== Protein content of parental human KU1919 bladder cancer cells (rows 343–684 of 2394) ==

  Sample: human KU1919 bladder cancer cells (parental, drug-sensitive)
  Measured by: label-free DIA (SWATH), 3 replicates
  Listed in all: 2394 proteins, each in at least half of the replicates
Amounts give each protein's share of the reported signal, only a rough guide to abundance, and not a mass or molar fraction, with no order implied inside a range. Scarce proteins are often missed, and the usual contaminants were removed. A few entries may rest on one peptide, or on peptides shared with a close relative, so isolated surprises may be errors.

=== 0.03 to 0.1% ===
  AAMP
  AARS1
  ABLIM1
  ACOT7
  ACTBL2
  ADSS2
  AGR2
  AIP
  AK2
  AK3
  AKT1S1
  ANXA1
  AP1B1
  AP1S1
  ARPC2
  ARPC5L
  ATIC
  ATP1A1
  ATP1B3
  ATP5F1D
  ATP5MG
  BCCIP
  BID
  BOLA2
  C1orf122
  C6orf15
  CACYBP
  CALR
  CAPG
  CAPZB
  CBR3
  CBX1
  CBX3
  CCAR2
  CCDC124
  CCDC43
  CCT2
  CCT3
  CCT4
  CCT5
  CD58
  CD59
  CDC26
  CDK1
  CDK2
  CDK4
  CDV3
  CHMP4A
  CHMP4B
  CHMP5
  CLTA
  CLTC
  CLUH
  CNN2
  CNN3
  CNOT2
  COG2
  COMT
  COPB2
  COPS6
  COPS7A
  COPS8
  CORO1C
  COTL1
  CPSF6
  CSRP1
  CTNNA1
  CTPS1
  CTSD
  CYB5R1
  DANCR
  DAZAP1
  DBN1
  DDB1
  DDX17
  DDX20
  DDX3X
  DDX46
  DDX47
  DHX9
  DIABLO
  DNAJA1
  DNAJA2
  DNAJC3
  DNM1L
  DNTTIP2
  DPP7
  DRG1
  DTD1
  DTYMK
  DUT
  EBNA1BP2
  EIF2S1
  EIF3D
  EIF3E
  EIF3F
  EIF3H
  EIF3K
  EIF4H
  EIF5
  EMC2
  EMC8
  EXOSC1
  EXOSC8
  FABP5
  FAF1
  FAM169A
  FAM98B
  FARSA
  FARSB
  FBL
  FGD3
  FHL2
  FIBP
  FKBP3
  FLNB
  FUS
  G3BP1
  GABPA
  GALNT2
  GANAB
  GART
  GGCT
  GLRX3
  GNAI3
  GNB2
  GNL1
  GORASP2
  GOSR1
  GPI
  GPS1
  GRN
  GSPT1
  H1-4
  H1-5
  HARS1
  HCFC1
  HDGFL2
  HDLBP
  HEBP2
  HEXIM1
  HMGA1
  HMGB3
  HNRNPA2B1
  HNRNPAB
  HNRNPDL
  HNRNPH3
  HNRNPUL2
  HPRT1
  HSDL2
  HSPA4
  HSPA8
  HSPB1
  HSPBP1
  HSPH1
  IGF2BP1
  ILF3
  IPO5
  ITGA2
  ITGAM
  ITGB1
  JPT1
  JPT2
  KARS1
  KDM2A
  KPNA2
  KPNA6
  LANCL1
  LDHA
  LIMA1
  LIN7C
  LMNB1
  LMNB2
  LSM6
  LUC7L2
  MACROH2A1
  MARCKS
  MARCKSL1
  MAT2A
  MCM2
  MCM7
  MDH2
  MOV10
  MRFAP1
  MRPL19
  MRPL24
  MTHFD1
  MTPN
  MTX1
  MTX2
  MYG1
  MYH9
  NAA10
  NAP1L1
  NARS1
  NCAPD2
  NDUFS6
  NEDD8
  NHERF1
  NME1
  NOLC1
  NOP2
  NPM1
  NUDT21
  NUDT5
  NUFIP2
  PABPC4
  PABPN1
  PACSIN2
  PAFAH1B1
  PAK2
  PAPSS1
  PDAP1
  PDCD10
  PDCD5
  PDCD6
  PDXK
  PES1
  PFAS
  PFDN2
  PFDN4
  PFDN6
  PKM
  PLIN3
  PNP
  PPA1
  PPAT
  PPIB
  PPP1CB
  PPP1CC
  PPP6C
  PRDX2
  PRDX3
  PRDX6
  PRKAR2A
  PRPF19
  PRPF38A
  PRTFDC1
  PSAP
  PSAT1
  PSMA1
  PSMA2
  PSMA4
  PSMA6
  PSMB3
  PSMB5
  PSMC1
  PSMC2
  PSMC3
  PSMC6
  PSMD1
  PSMD14
  PSMD2
  PSMD9
  PSMG1
  PTBP3
  PTMA
  PTRHD1
  PXN
  RAB1A
  RAB5C
  RAC1
  RALY
  RAP1A
  RBBP4
  RBM25
  RBMX
  RFC2
  RFC4
  RHOH
  RNH1
  RPL10A
  RPL15
  RPL23
  RPL35
  RPL7
  RPL8
  RPL9
  RPRD1B
  RPS13
  RPS16
  RPS27A
  RPS29
  RPS5
  RPS6
  RTN3
  S100A16
  S100A2
  SAP30BP
  SAR1A
  SERPINB5
  SF1
  SF3B2
  SF3B3
  SKP1
  SLC1A5
  SLC25A11
  SLC3A2
  SLC7A5
  SNAP23
  SNRPA
  SNRPD3
  SPINT2
  SRM
  SRSF5
  SSBP1
  STAU1
  STIP1
  STRAP
  STUB1
  SUPT16H
  SURF1
  TARDBP
  TBC1D9B
  TGM2
  THRAP3
  TIAL1
  TNPO1
  TOMM34
  TPD52
  TUBB8
  TXNDC5
  TXNRD1
  U2AF2
  UBA1
  UBAP2L
  UBE2C
  UBE2M
  UBTF
  UGDH
  UPP1
  UQCRH
  USP10
  UTP18
  VARS1
  VCP
  VDAC1
  WNK1
  XRCC6
  YARS1
  YWHAH
  ZNF326